# BCAP31 – B-cell receptor-associated protein in Bos taurus

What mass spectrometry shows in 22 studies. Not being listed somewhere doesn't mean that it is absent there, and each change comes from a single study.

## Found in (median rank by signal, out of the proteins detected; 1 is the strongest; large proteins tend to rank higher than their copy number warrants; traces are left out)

• testis | no. 130 of 4400 (1 study)
• embryo | no. 91 of 1700 (1 study)
• 4-6 cell embryo | no. 89 of 1600 (1 study)
• 8-12 cell embryo | no. 140 of 1600 (1 study)
• kidney | no. 250 of 5200 (1 study)
• cumulus cells | no. 190 of 2100 (1 study)
• oocytes | no. 120 of 700 (2 studies, 110 to 130)
• granulosa cells | no. 310 of 4100 (1 study)
• anterior pituitary | no. 400 of 3800 (1 study)
• myoblasts | no. 460 of 4800 (1 study)
• blastocyst | no. 310 of 2200 (2 studies, 290 to 330)
• MDBK cells (Bos taurus with Caprine alphaherpesvirus 1) | no. 470 of 3100 (1 study)
• MDBK cells | no. 520 of 3100 (1 study)
• arcuate nucleus | no. 770 of 4300 (1 study)
• endometrial epithelial cells | no. 500 of 1700 (1 study)
• corpus luteum | no. 580 of 1700 (1 study)
• rumen epithelium | no. 950 of 3000 (1 study)
• cerebral cortex | no. 640 of 1200 (1 study)
• submandibular gland | no. 1400 of 3100 (1 study)

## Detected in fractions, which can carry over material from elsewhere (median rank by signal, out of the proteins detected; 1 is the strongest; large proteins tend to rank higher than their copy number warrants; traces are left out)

• lens cortex, insoluble fraction | no. 150 of 1200 (1 study)
• rod outer segments, membranes | no. 450 of 2900 (1 study)
• uterine fluid, extracellular vesicles | no. 440 of 2100 (1 study)
• heart, mitochondria | no. 770 of 3500 (1 study)

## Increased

• pregnancy month >7 vs month 1-2, in corpus luteum of German Fleckvieh dairy cows: 1.5x (n=8)
• conventional differentiation medium vs undifferentiated myoblasts in myoblast medium, in primary bovine myoblast lines derived from skeletal muscle and expanded in culture: 1.4x (n=2)

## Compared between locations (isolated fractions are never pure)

• outer cortex region 2 vs inner cortex, in insoluble fraction of lens cortex fiber cells from bovine lenses: 84x higher (n=4)